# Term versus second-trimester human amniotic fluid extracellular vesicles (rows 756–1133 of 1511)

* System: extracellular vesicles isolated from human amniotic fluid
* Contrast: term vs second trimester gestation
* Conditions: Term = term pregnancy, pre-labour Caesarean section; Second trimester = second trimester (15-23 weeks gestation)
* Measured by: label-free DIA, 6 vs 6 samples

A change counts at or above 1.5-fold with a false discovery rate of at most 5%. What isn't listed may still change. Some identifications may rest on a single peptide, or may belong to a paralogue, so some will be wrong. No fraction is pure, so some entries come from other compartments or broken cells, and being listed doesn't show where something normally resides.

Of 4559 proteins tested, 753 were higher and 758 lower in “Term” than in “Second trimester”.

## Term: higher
Gene	Description	Factor
CHMP2B	Charged multivesicular body protein 2b	3-fold
ARSA	Arylsulfatase A	3-fold
CAB39L	Calcium-binding protein 39-like	3-fold
COLEC12	Collectin-12	3-fold
SPCS3	Signal peptidase complex subunit 3	3-fold
APEH	Acylamino-acid-releasing enzyme	3-fold
ALOX15	Polyunsaturated fatty acid lipoxygenase ALOX15	3-fold
ORM1	Alpha-1-acid glycoprotein 1	3-fold
CFH	Complement factor H	3-fold
IST1	IST1 homolog	3-fold
SYT7	Synaptotagmin-7	2.9-fold
CAT	Catalase	2.9-fold
SERINC1	Serine incorporator 1	2.9-fold
DPYSL3	Dihydropyrimidinase-related protein 3	2.9-fold
PIP5K1A	Phosphatidylinositol 4-phosphate 5-kinase type-1 alpha	2.9-fold
TSPAN1	Tetraspanin-1	2.9-fold
CHMP4B	Charged multivesicular body protein 4b	2.9-fold
RAB2B	Ras-related protein Rab-2B	2.9-fold
XYLT2	Xylosyltransferase 2	2.9-fold
NUMBL	Numb-like protein	2.9-fold
APOA1	Apolipoprotein A-I	2.9-fold
SLC13A2	Solute carrier family 13 member 2	2.9-fold
SMURF2	E3 ubiquitin-protein ligase SMURF2	2.9-fold
MBL2	Mannose-binding protein C	2.9-fold
PSMB8	Proteasome subunit beta type-8	2.9-fold
TPPP3	Tubulin polymerization-promoting protein family member 3	2.9-fold
TSPAN4	Tetraspanin-4	2.9-fold
LITAF	Lipopolysaccharide-induced tumor necrosis factor-alpha factor	2.9-fold
PDGFC	Platelet-derived growth factor C	2.8-fold
DLG1	Disks large homolog 1	2.8-fold
SDC1	Syndecan-1	2.8-fold
DIP2C	Disco-interacting protein 2 homolog C	2.8-fold
ALDH1A3	Retinaldehyde dehydrogenase 3	2.8-fold
RAB27B	Ras-related protein Rab-27B	2.8-fold
ANXA3	Annexin A3	2.8-fold
A2ML1	Alpha-2-macroglobulin-like protein 1	2.8-fold
SPRYD7	SPRY domain-containing protein 7	2.8-fold
NQO1	NAD(P)H dehydrogenase [quinone] 1	2.8-fold
CALU	Calumenin	2.8-fold
CD81	CD81 antigen	2.8-fold
ORM2	Alpha-1-acid glycoprotein 2	2.8-fold
SMIM5	Small integral membrane protein 5	2.8-fold
C1QBP	Complement component 1 Q subcomponent-binding protein, mitochondrial	2.8-fold
PON3	Serum paraoxonase/lactonase 3	2.8-fold
CHMP1A	Charged multivesicular body protein 1a	2.8-fold
MFSD8	Major facilitator superfamily domain-containing protein 8	2.8-fold
CFL2	Cofilin-2	2.8-fold
CUEDC1	CUE domain-containing protein 1	2.8-fold
CIT	Citron Rho-interacting kinase	2.8-fold
TXNDC5	Thioredoxin domain-containing protein 5	2.8-fold
SPAST	Spastin	2.8-fold
KRT7	Keratin, type II cytoskeletal 7	2.7-fold
MVB12A	Multivesicular body subunit 12A	2.7-fold
CEACAM6	Cell adhesion molecule CEACAM6	2.7-fold
PRELP	Prolargin	2.7-fold
BAIAP2	BAR/IMD domain-containing adapter protein 2	2.7-fold
TAOK1	Serine/threonine-protein kinase TAO1	2.7-fold
DUOXA1	Dual oxidase maturation factor 1	2.7-fold
ANKRD13A	Ankyrin repeat domain-containing protein 13A	2.7-fold
CAMP	Cathelicidin antimicrobial peptide	2.7-fold
ROS1	Proto-oncogene tyrosine-protein kinase ROS	2.7-fold
PKD2	Polycystin-2	2.7-fold
ERO1A	ERO1-like protein alpha	2.7-fold
CTDSPL	CTD small phosphatase-like protein	2.7-fold
ARL6	ADP-ribosylation factor-like protein 6	2.7-fold
RSPH4A	Radial spoke head protein 4 homolog A	2.7-fold
NECTIN4	Nectin-4	2.7-fold
APOL1	Apolipoprotein L1	2.7-fold
AFM	Afamin	2.7-fold
KIF21A	Kinesin-like protein KIF21A	2.7-fold
MFSD6	Major facilitator superfamily domain-containing protein 6	2.7-fold
AZGP1	Zinc-alpha-2-glycoprotein	2.7-fold
RDX	Radixin	2.7-fold
CYSTM1	Cysteine-rich and transmembrane domain-containing protein 1	2.7-fold
RAC2	Ras-related C3 botulinum toxin substrate 2	2.7-fold
CETP	Cholesteryl ester transfer protein	2.7-fold
MUC20	Mucin-20	2.7-fold
MUC2	Mucin-2	2.7-fold
IGSF10	Immunoglobulin superfamily member 10	2.7-fold
RHOF	Rho-related GTP-binding protein RhoF	2.6-fold
REEP5	Receptor expression-enhancing protein 5	2.6-fold
LBP	Lipopolysaccharide-binding protein	2.6-fold
CTNNBIP1	Beta-catenin-interacting protein 1	2.6-fold
MMP9	Matrix metalloproteinase-9	2.6-fold
TC2N	Tandem C2 domains nuclear protein	2.6-fold
F3	Tissue factor	2.6-fold
TUBA4A	Tubulin alpha-4A chain	2.6-fold
MYL12B/MYL12A	Myosin regulatory light chain 12B	2.6-fold
MAP1B	Microtubule-associated protein 1B	2.6-fold
IGHA2	Immunoglobulin heavy constant alpha 2	2.6-fold
CHST6	Carbohydrate sulfotransferase 6	2.6-fold
CFB	Complement factor B	2.6-fold
FUT3	3-galactosyl-N-acetylglucosaminide 4-alpha-L-fucosyltransferase FUT3	2.6-fold
ADGRG2	Adhesion G-protein coupled receptor G2	2.6-fold
NOS2	Nitric oxide synthase, inducible	2.6-fold
BMP3	Bone morphogenetic protein 3	2.6-fold
UBL3	Ubiquitin-like protein 3	2.6-fold
CRISPLD1	Cysteine-rich secretory protein LCCL domain-containing 1	2.6-fold
MPP1	55 kDa erythrocyte membrane protein	2.6-fold
IGLL1	Immunoglobulin lambda-like polypeptide 1	2.6-fold
B3GNT3	N-acetyllactosaminide beta-1,3-N-acetylglucosaminyltransferase 3	2.6-fold
ARL8B	ADP-ribosylation factor-like protein 8B	2.6-fold
PURB	Transcriptional regulator protein Pur-beta	2.6-fold
FAM3D	Protein FAM3D	2.6-fold
TOR3A	Torsin-3A	2.6-fold
INA	Alpha-internexin	2.5-fold
STK39	STE20/SPS1-related proline-alanine-rich protein kinase	2.5-fold
TOM1L2	TOM1-like protein 2	2.5-fold
AK1	Adenylate kinase isoenzyme 1	2.5-fold
CBL	E3 ubiquitin-protein ligase CBL	2.5-fold
DYNC1LI2	Cytoplasmic dynein 1 light intermediate chain 2	2.5-fold
VTA1	Vacuolar protein sorting-associated protein VTA1 homolog	2.5-fold
CRKL	Crk-like protein	2.5-fold
ULK3	Serine/threonine-protein kinase ULK3	2.5-fold
SDCBP	Syntenin-1	2.5-fold
CDA	Cytidine deaminase	2.5-fold
CHMP4C	Charged multivesicular body protein 4c	2.5-fold
STAMBP	STAM-binding protein	2.5-fold
HS3ST1	Heparan sulfate glucosamine 3-O-sulfotransferase 1	2.5-fold
FGFBP1	Fibroblast growth factor-binding protein 1	2.5-fold
KCTD12	BTB/POZ domain-containing protein KCTD12	2.5-fold
CAPN7	Calpain-7	2.5-fold
HRAS	GTPase HRas	2.5-fold
TMEM87A	Transmembrane protein 87A	2.5-fold
PSMB1	Proteasome subunit beta type-1	2.5-fold
PLD3	5'-3' exonuclease PLD3	2.5-fold
TUBB6	Tubulin beta-6 chain	2.4-fold
GALNT3	Polypeptide N-acetylgalactosaminyltransferase 3	2.4-fold
ENO3	Beta-enolase	2.4-fold
VPS37D	Vacuolar protein sorting-associated protein 37D	2.4-fold
GUSB	Beta-glucuronidase	2.4-fold
TMPRSS11E	Transmembrane protease serine 11E	2.4-fold
NPEPL1	Probable aminopeptidase NPEPL1	2.4-fold
KRT19	Keratin, type I cytoskeletal 19	2.4-fold
SNF8	Vacuolar-sorting protein SNF8	2.4-fold
VMO1	Vitelline membrane outer layer protein 1 homolog	2.4-fold
SYTL1	Synaptotagmin-like protein 1	2.4-fold
SQSTM1	Sequestosome-1	2.4-fold
MRC1	Macrophage mannose receptor 1	2.4-fold
PIGK	GPI-anchor transamidase	2.4-fold
PSMA2	Proteasome subunit alpha type-2	2.4-fold
MGAM	Maltase-glucoamylase	2.4-fold
PSMB3	Proteasome subunit beta type-3	2.4-fold
HOMER1	Homer protein homolog 1	2.4-fold
CFHR5	Complement factor H-related protein 5	2.4-fold
LAMP1	Lysosome-associated membrane glycoprotein 1	2.4-fold
DIP2B	Disco-interacting protein 2 homolog B	2.4-fold
SVIP	Small VCP/p97-interacting protein	2.4-fold
CAPN2	Calpain-2 catalytic subunit	2.4-fold
TSPAN6	Tetraspanin-6	2.4-fold
DIAPH2	Protein diaphanous homolog 2	2.4-fold
TMEM63A	Mechanosensitive cation channel TMEM63A	2.4-fold
CTSV	Cathepsin L2	2.4-fold
CLDN7	Claudin-7	2.4-fold
PRORP	Mitochondrial ribonuclease P catalytic subunit	2.4-fold
UBTD1	Ubiquitin domain-containing protein 1	2.4-fold
TXNDC16	Thioredoxin domain-containing protein 16	2.4-fold
PPM1L	Protein phosphatase 1L	2.3-fold
BASP1	Brain acid soluble protein 1	2.3-fold
ARL8A	ADP-ribosylation factor-like protein 8A	2.3-fold
BBS7	BBSome complex member BBS7	2.3-fold
CST6	Cystatin-M	2.3-fold
TTC8	Tetratricopeptide repeat protein 8	2.3-fold
CALB2	Calretinin	2.3-fold
CLIC6	Chloride intracellular channel protein 6	2.3-fold
PSG4	Pregnancy-specific beta-1-glycoprotein 4	2.3-fold
BST2	Bone marrow stromal antigen 2	2.3-fold
ATP6V0A4	V-type proton ATPase 116 kDa subunit a 4	2.3-fold
PSMB4	Proteasome subunit beta type-4	2.3-fold
KLK13	Kallikrein-13	2.3-fold
RAB3A	Ras-related protein Rab-3A	2.3-fold
CTSD	Cathepsin D	2.3-fold
WDR91	WD repeat-containing protein 91	2.3-fold
LSS	Lanosterol synthase	2.3-fold
PLEKHA1	Pleckstrin homology domain-containing family A member 1	2.3-fold
PIK3CA	Phosphatidylinositol 4,5-bisphosphate 3-kinase catalytic subunit alpha isoform	2.3-fold
CHMP3	Charged multivesicular body protein 3	2.3-fold
MATN4	Matrilin-4	2.3-fold
WBP2	WW domain-binding protein 2	2.3-fold
PSMB5	Proteasome subunit beta type-5	2.3-fold
AHNAK	Neuroblast differentiation-associated protein AHNAK	2.3-fold
SH2D4A	SH2 domain-containing protein 4A	2.3-fold
SYP	Synaptophysin	2.2-fold
PSMA3	Proteasome subunit alpha type-3	2.2-fold
S100A10	Protein S100-A10	2.2-fold
GLG1	Golgi apparatus protein 1	2.2-fold
MAN2B1	Lysosomal alpha-mannosidase	2.2-fold
LNPEP	Leucyl-cystinyl aminopeptidase	2.2-fold
ADAM12	Disintegrin and metalloproteinase domain-containing protein 12	2.2-fold

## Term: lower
Gene	Name	Factor
TM9SF4	Transmembrane 9 superfamily member 4	2.7-fold
MTTP	Microsomal triglyceride transfer protein large subunit	2.7-fold
RPL34	Large ribosomal subunit protein eL34	2.7-fold
U2AF1	Splicing factor U2AF 35 kDa subunit	2.7-fold
SEMA4B	Semaphorin-4B	2.7-fold
CACNA2D1	Voltage-dependent calcium channel subunit alpha-2/delta-1	2.6-fold
QNG1	Queuosine 5'-phosphate N-glycosylase/hydrolase	2.6-fold
NTF3	Neurotrophin-3	2.6-fold
HEXB	Beta-hexosaminidase subunit beta	2.6-fold
CLUH	Clustered mitochondria protein homolog	2.6-fold
IGF2BP3	Insulin-like growth factor 2 mRNA-binding protein 3	2.6-fold
RPL18	Large ribosomal subunit protein eL18	2.6-fold
SLC16A1	Monocarboxylate transporter 1	2.6-fold
GLA	Alpha-galactosidase A	2.6-fold
CNDP2	Cytosolic non-specific dipeptidase	2.6-fold
GPX3	Glutathione peroxidase 3	2.6-fold
APAF1	Apoptotic protease-activating factor 1	2.6-fold
EFEMP2	EGF-containing fibulin-like extracellular matrix protein 2	2.6-fold
EFNB1	Ephrin-B1	2.6-fold
CLDN19	Claudin-19	2.6-fold
PSMF1	Proteasome inhibitor PI31 subunit	2.6-fold
SNX4	Sorting nexin-4	2.6-fold
NTMT1	N-terminal Xaa-Pro-Lys N-methyltransferase 1	2.6-fold
RALGAPA2	Ral GTPase-activating protein subunit alpha-2	2.6-fold
GLRX	Glutaredoxin-1	2.6-fold
RPL10	Large ribosomal subunit protein uL16	2.6-fold
KYNU	Kynureninase	2.6-fold
HNRNPC	Heterogeneous nuclear ribonucleoproteins C1/C2	2.6-fold
CPVL	Probable serine carboxypeptidase CPVL	2.6-fold
PLOD1	Procollagen-lysine,2-oxoglutarate 5-dioxygenase 1	2.5-fold
PAPSS2	Bifunctional 3'-phosphoadenosine 5'-phosphosulfate synthase 2	2.5-fold
LTA4H	Leukotriene A-4 hydrolase	2.5-fold
F10	Coagulation factor X	2.5-fold
TMEM30B	Cell cycle control protein 50B	2.5-fold
IL6R	Interleukin-6 receptor subunit alpha	2.5-fold
CIAO2B	Cytosolic iron-sulfur assembly component 2B	2.5-fold
FAHD2A	Oxaloacetate tautomerase FAHD2A, mitochondrial	2.5-fold
PGM3	Phosphoacetylglucosamine mutase	2.5-fold
SCRN2	Secernin-2	2.5-fold
CTHRC1	Collagen triple helix repeat-containing protein 1	2.5-fold
B4GALT7	Beta-1,4-galactosyltransferase 7	2.5-fold
EXOC6	Exocyst complex component 6	2.5-fold
RNPEP	Aminopeptidase B	2.5-fold
PXN	Paxillin	2.5-fold
COL6A2	Collagen alpha-2(VI) chain	2.5-fold
CD46	Membrane cofactor protein	2.4-fold
ADH1C	Alcohol dehydrogenase 1C	2.4-fold
IDH1	Isocitrate dehydrogenase [NADP] cytoplasmic	2.4-fold
DDX39B	Spliceosome RNA helicase DDX39B	2.4-fold
DRG1	Developmentally-regulated GTP-binding protein 1	2.4-fold
BOLA2	BolA-like protein 2	2.4-fold
COL5A1	Collagen alpha-1(V) chain	2.4-fold
SH3TC1	SH3 domain and tetratricopeptide repeat-containing protein 1	2.4-fold
PBDC1	Protein PBDC1	2.4-fold
METRNL	Meteorin-like protein	2.4-fold
SLC3A2	Amino acid transporter heavy chain SLC3A2	2.4-fold
LDLR	Low-density lipoprotein receptor	2.4-fold
MGRN1	E3 ubiquitin-protein ligase MGRN1	2.4-fold
ZNF207	BUB3-interacting and GLEBS motif-containing protein ZNF207	2.4-fold
CXCL16	C-X-C motif chemokine 16	2.4-fold
PSAT1	Phosphoserine aminotransferase	2.4-fold
RPL7	Large ribosomal subunit protein uL30	2.4-fold
PCSK5	Proprotein convertase subtilisin/kexin type 5	2.4-fold
RAB29	Ras-related protein Rab-7L1	2.4-fold
IDH2	Isocitrate dehydrogenase [NADP], mitochondrial	2.4-fold
PLTP	Phospholipid transfer protein	2.4-fold
ACE	Angiotensin-converting enzyme	2.4-fold
FAM3C	Protein FAM3C	2.4-fold
RARRES1	Retinoic acid receptor responder protein 1	2.4-fold
MARVELD2	MARVEL domain-containing protein 2	2.4-fold
WARS1	Tryptophan--tRNA ligase, cytoplasmic	2.4-fold
RIDA	2-iminobutanoate/2-iminopropanoate deaminase	2.4-fold
PSME1	Proteasome activator complex subunit 1	2.3-fold
GLOD4	Glyoxalase domain-containing protein 4	2.3-fold
HEBP1	Heme-binding protein 1	2.3-fold
ABHD10	Palmitoyl-protein thioesterase ABHD10, mitochondrial	2.3-fold
FRAS1	Extracellular matrix organizing protein FRAS1	2.3-fold
NEU1	Sialidase-1	2.3-fold
ABHD14B	Putative protein-lysine deacylase ABHD14B	2.3-fold
PREP	Prolyl endopeptidase	2.3-fold
NAAA	N-acylethanolamine-hydrolyzing acid amidase	2.3-fold
NEB	Nebulin	2.3-fold
SCUBE2	Signal peptide, CUB and EGF-like domain-containing protein 2	2.3-fold
TPT1	Translationally-controlled tumor protein	2.3-fold
LYPLAL1	Lysophospholipase-like protein 1	2.3-fold
PCCA	Propionyl-CoA carboxylase alpha chain, mitochondrial	2.3-fold
LSM6	U6 snRNA-associated Sm-like protein LSm6	2.3-fold
GALK1	Galactokinase	2.3-fold
FCSK	L-fucose kinase	2.3-fold
CPM	Carboxypeptidase M	2.3-fold
RPS17	Small ribosomal subunit protein eS17	2.3-fold
GSTM2	Glutathione S-transferase Mu 2	2.3-fold
RPS23	Small ribosomal subunit protein uS12	2.3-fold
C4orf33	UPF0462 protein C4orf33	2.3-fold
GALK2	N-acetylgalactosamine kinase	2.2-fold
LYPLA2	Acyl-protein thioesterase 2	2.2-fold
PFN1	Profilin-1	2.2-fold
SMYD5	Protein-lysine N-trimethyltransferase SMYD5	2.2-fold
ACOT13	Acyl-coenzyme A thioesterase 13	2.2-fold
RPS9	Small ribosomal subunit protein uS4	2.2-fold
NUBP1	Cytosolic Fe-S cluster assembly factor NUBP1	2.2-fold
HNRNPA1	Heterogeneous nuclear ribonucleoprotein A1	2.2-fold
EHD3	EH domain-containing protein 3	2.2-fold
RPL28	Large ribosomal subunit protein eL28	2.2-fold
PCSK9	Proprotein convertase subtilisin/kexin type 9	2.2-fold
PLS1	Plastin-1	2.2-fold
MOV10	Helicase MOV-10	2.2-fold
RPS26	Small ribosomal subunit protein eS26	2.2-fold
NAA25	N-alpha-acetyltransferase 25, NatB auxiliary subunit	2.2-fold
CCM2	Cerebral cavernous malformations 2 protein	2.2-fold
GDI2	Rab GDP dissociation inhibitor beta	2.2-fold
NUP43	Nucleoporin Nup43	2.2-fold
STX3	Syntaxin-3	2.2-fold
SRP9	Signal recognition particle 9 kDa protein	2.2-fold
MAT2B	Methionine adenosyltransferase 2 subunit beta	2.2-fold
RPS24	Small ribosomal subunit protein eS24	2.2-fold
IFT25	Intraflagellar transport protein 25 homolog	2.2-fold
IDI1	Isopentenyl-diphosphate Delta-isomerase 1	2.2-fold
TENM3	Teneurin-3	2.2-fold
UBE3B	Ubiquitin-protein ligase E3B	2.2-fold
UBE2K	Ubiquitin-conjugating enzyme E2 K	2.2-fold
VAV2	Guanine nucleotide exchange factor VAV2	2.2-fold
FSCN1	Fascin	2.2-fold
PPP2R5D	Serine/threonine-protein phosphatase 2A 56 kDa regulatory subunit delta isoform	2.2-fold
MANBA	Beta-mannosidase	2.2-fold
PGM1	Phosphoglucomutase-1	2.2-fold
MPST	3-mercaptopyruvate sulfurtransferase	2.2-fold
ADAMTS9	A disintegrin and metalloproteinase with thrombospondin motifs 9	2.2-fold
RPL3	Large ribosomal subunit protein uL3	2.2-fold
PRRC1	Protein PRRC1	2.2-fold
DUSP23	Dual specificity protein phosphatase 23	2.2-fold
DPP4	Dipeptidyl peptidase 4	2.2-fold
RPS7	Small ribosomal subunit protein eS7	2.1-fold
PROCR	Endothelial protein C receptor	2.1-fold
RPS2	Small ribosomal subunit protein uS5	2.1-fold
TOR1AIP2	Torsin-1A-interacting protein 2	2.1-fold
RPL32	Large ribosomal subunit protein eL32	2.1-fold
APOE	Apolipoprotein E	2.1-fold
DDX39A	ATP-dependent RNA helicase DDX39A	2.1-fold
GBE1	1,4-alpha-glucan-branching enzyme	2.1-fold
PLXDC2	Plexin domain-containing protein 2	2.1-fold
LASP1	LIM and SH3 domain protein 1	2.1-fold
ZC3HAV1L	Zinc finger CCCH-type antiviral protein 1-like	2.1-fold
EHD4	EH domain-containing protein 4	2.1-fold
FBP1	Fructose-1,6-bisphosphatase 1	2.1-fold
PGM2	Phosphopentomutase	2.1-fold
COL3A1	Collagen alpha-1(III) chain	2.1-fold
CLUAP1	Clusterin-associated protein 1	2.1-fold
ADH5	Alcohol dehydrogenase class-3	2.1-fold
PAFAH1B3	Platelet-activating factor acetylhydrolase IB subunit alpha1	2.1-fold
IGF2BP2	Insulin-like growth factor 2 mRNA-binding protein 2	2.1-fold
ADGRG6	Adhesion G-protein coupled receptor G6	2.1-fold
AKAP7	A-kinase anchor protein 7 isoforms alpha and beta	2.1-fold
RPL35A	Large ribosomal subunit protein eL33	2.1-fold
RPL5	Large ribosomal subunit protein uL18	2.1-fold
VPS29	Vacuolar protein sorting-associated protein 29	2.1-fold
WWP1	NEDD4-like E3 ubiquitin-protein ligase WWP1	2.1-fold
GYG1	Glycogenin-1	2.1-fold
DPM1	Dolichol-phosphate mannosyltransferase subunit 1	2.1-fold
LSM2	U6 snRNA-associated Sm-like protein LSm2	2.1-fold
TBCC	Tubulin-specific chaperone C	2.1-fold
GNA11	Guanine nucleotide-binding protein subunit alpha-11	2.1-fold
MCTS1	Malignant T-cell-amplified sequence 1	2.1-fold
CBR1	Carbonyl reductase [NADPH] 1	2-fold
IFT74	Intraflagellar transport protein 74 homolog	2-fold
ATP8B1	Phospholipid-transporting ATPase IC	2-fold
LFNG	Beta-1,3-N-acetylglucosaminyltransferase lunatic fringe	2-fold
KEAP1	Kelch-like ECH-associated protein 1	2-fold
RBBP4	Histone-binding protein RBBP4	2-fold
XPNPEP1	Xaa-Pro aminopeptidase 1	2-fold
NDUFV1	NADH dehydrogenase [ubiquinone] flavoprotein 1, mitochondrial	2-fold
DCPS	m7GpppX diphosphatase	2-fold
ACO2	Aconitate hydratase, mitochondrial	2-fold
GRTP1	Growth hormone-regulated TBC protein 1	2-fold
RPS25	Small ribosomal subunit protein eS25	2-fold
RCC2	Protein RCC2	2-fold
ITGB1BP1	Integrin beta-1-binding protein 1	2-fold
PPP1R7	Protein phosphatase 1 regulatory subunit 7	2-fold
PIK3R4	Phosphoinositide 3-kinase regulatory subunit 4	2-fold
CLDN9	Claudin-9	2-fold
FBLN7	Fibulin-7	2-fold
TMED4	Transmembrane emp24 domain-containing protein 4	2-fold
CFAP20	Cilia- and flagella-associated protein 20	2-fold
GSS	Glutathione synthetase	2-fold
ISYNA1	Inositol-3-phosphate synthase 1	2-fold
ARRB1	Beta-arrestin-1	2-fold
AHCYL1	S-adenosylhomocysteine hydrolase-like protein 1	2-fold
NAPRT	Nicotinate phosphoribosyltransferase	2-fold
PGAM1	Phosphoglycerate mutase 1	2-fold